# Cell division protein FtsZ (ftsZ), Clostridioides difficile

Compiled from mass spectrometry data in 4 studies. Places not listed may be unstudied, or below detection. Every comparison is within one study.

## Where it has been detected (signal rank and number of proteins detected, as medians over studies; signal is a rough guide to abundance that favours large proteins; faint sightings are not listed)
cultured cells (Clostridioides difficile with Agathobacter rectalis) — no. 120 of 1700 (1 study)
cultured cells — no. 170 of 1600 (3 studies, 140 to 190)
spores — no. 320 of 1100 (1 study)